Title: Steroid receptor RNA activator 1 (Sra1) in Rattus norvegicus

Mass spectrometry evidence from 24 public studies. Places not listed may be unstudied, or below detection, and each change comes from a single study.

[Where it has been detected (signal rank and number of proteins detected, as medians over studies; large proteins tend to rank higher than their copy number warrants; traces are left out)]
PC12 cells	no. 1200 of 2900 (2 studies)
submandibular gland	no. 2000 of 4700 (1 study)
spinal cord	no. 2400 of 6700 (2 studies, 1700 to 3200)
cardiomyocytes	no. 2300 of 4000 (1 study)
INS-1E cells	no. 3800 of 10000 (1 study)
frontal cortex	no. 2600 of 4800 (1 study)
INS-1 832/13 cells	no. 2200 of 3200 (1 study)
liver	no. 2600 of 4100 (5 studies, 1700 to 2800)
neurointermediate lobe of pituitary	no. 3500 of 7300 (2 studies, 3300 to 3800)
cultured neuronal cells	no. 3300 of 6300 (1 study)
right atrium	no. 3500 of 5700 (1 study)
left atrium	no. 3600 of 5600 (1 study)
hippocampus	no. 5000 of 8900 (2 studies, 4500 to 5600)
primitive heart tube	no. 4700 of 7100 (1 study)
heart primordium	no. 4800 of 7200 (1 study)
bone marrow mesenchymal stromal cells	no. 5000 of 7300 (1 study)

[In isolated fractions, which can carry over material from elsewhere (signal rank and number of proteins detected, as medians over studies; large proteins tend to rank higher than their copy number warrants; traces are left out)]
INS-1E cells, cytoplasm	no. 1400 of 6800 (1 study)

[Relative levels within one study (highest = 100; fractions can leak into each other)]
fractions of INS-1E cells: cytoplasm 100, whole 23

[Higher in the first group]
angiotumoroid (tumor cells plus microvascular fragments) vs microvascular fragment spheroid — angiotumoroids of primary rat breast tumor cells co-cultured with adipose-derived microvascular fragments in low-attachment culture vs spheroids of rat adipose-derived microvascular fragments grown in low-attachment culture — 1.7-fold (n=4)

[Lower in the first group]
3D spheroid culture vs 2D monolayer culture — primary cells from DMBA-induced mammary tumours of female Wistar rats, expanded in culture — 1.5-fold (n=5)

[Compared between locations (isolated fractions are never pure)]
cytoplasm vs total lysate — Rattus norvegicus INS-1E cells — 3.4-fold higher (n=3)